Procollagen-lysine,2-oxoglutarate 5-dioxygenase 1 (PLOD1), Chlorocebus sabaeus

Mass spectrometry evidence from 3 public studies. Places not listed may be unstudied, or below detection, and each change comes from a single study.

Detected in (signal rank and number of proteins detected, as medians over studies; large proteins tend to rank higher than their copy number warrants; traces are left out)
- COS-7 cells [rank 1200 of 7900 (1 study)]
- Vero E6 cells (Chlorocebus sabaeus with Severe acute respiratory syndrome coronavirus 2) [rank 1500 of 5300 (2 studies, 780 to 2300)]
- Vero E6 cells [rank 2100 of 6100 (1 study)]